Arabidopsis thaliana At5g12110 – Elongation factor 1-beta 1 [Q84WM9]

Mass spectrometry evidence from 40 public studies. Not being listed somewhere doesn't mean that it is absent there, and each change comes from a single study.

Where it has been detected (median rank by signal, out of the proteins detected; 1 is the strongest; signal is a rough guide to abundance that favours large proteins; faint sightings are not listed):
* cell suspension culture: no. 200 of 4800 (1 study)
* mature pollen: no. 460 of 3700 (1 study)
* cultured cells: no. 1100 of 3500 (3 studies, 110 to 4500)
* dry seed: no. 1000 of 2800 (1 study)
* whole plant: no. 1500 of 4900 (3 studies, 910 to 3000)
* shoot: no. 2000 of 6100 (2 studies, 1800 to 2100)
* seedling: no. 1700 of 3800 (15 studies, middle half 900 to 2100)
* seed: no. 2000 of 4600 (2 studies, 810 to 3200)
* rosette: no. 2400 of 4600 (2 studies)
* leaf: no. 2000 of 2900 (4 studies, 1200 to 2900)
* root: no. 3200 of 7100 (4 studies, 3000 to 3400)
* leaf epidermis: no. 2600 of 3700 (1 study)

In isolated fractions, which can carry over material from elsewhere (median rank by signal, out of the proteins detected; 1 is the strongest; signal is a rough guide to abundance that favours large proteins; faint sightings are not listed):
* cell suspension culture, soluble fraction: no. 130 of 6000 (1 study)

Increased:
* high light plus heat vs normal conditions, both sampled at 18:00, in rosette leaves of Arabidopsis thaliana accession Landsberg erecta plants grown under long days, non-aqueous fractionation gradients summed: 15× (n=3)
* G. diazotrophicus PAL5 volatiles (21 days) vs no volatiles, in roots of Arabidopsis thaliana seedlings: 1.6× (n=3)
* 90 min twilight vs 0 min twilight in wild type, in rosettes of Arabidopsis thaliana Col-0 plants grown in 12 h light/12 h dark: 1.5× (n=4)
* 72 h vs 48 h after imbibition, in seeds of Arabidopsis thaliana Col-0: 2.6× (n=3)
* Cvi-0 vs Col-0, imbibed seeds, polysomal fraction, in seeds of Arabidopsis thaliana accession Cvi-0 vs seeds of Arabidopsis thaliana accession Col-0: 4.9× (n=3)
* gun1-101 clpc1 double mutant (20 days) vs wild type (11 days), in seedlings of Arabidopsis thaliana Col-0: 3.3× (n=3)
* heterozygous uS10c deletion vs wild type, in 3-day-old Arabidopsis thaliana seedlings: 1.9× (n=3)
* heat acclimation (37 °C, 4.5 h) vs control 22 °C, rof1 rof2 double mutant, in rof1 rof2 double mutant Arabidopsis thaliana seedlings: 3× (n=3)
* lincomycin vs untreated, in Col-0, in 6-day-old Arabidopsis thaliana Col-0 seedlings: 2.3× (n=3)
* lincomycin vs untreated, in gun1-102 mutant, in 6-day-old Arabidopsis thaliana gun1-102 mutant seedlings: 1.8× (n=3)

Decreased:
* 72 h white light vs 0 h (etiolated), in whole seedlings of Arabidopsis thaliana Col-0 grown 3 days in the dark: 2.2× (n=3)
* 96 h white light vs 0 h (etiolated), in whole seedlings of Arabidopsis thaliana Col-0 grown 3 days in the dark: 2× (n=3)
* carbon starvation vs control with carbon, in Arabidopsis thaliana Col-0 plants: 6.1× (n=4)
* carbon starvation vs control with carbon, in atg5 knockout, in Arabidopsis thaliana plants: 1.6× (n=4)
* carbon starvation vs control with carbon, in atg8 nine-gene mutant, in Arabidopsis thaliana plants: quantified only in atg8 control (n=4)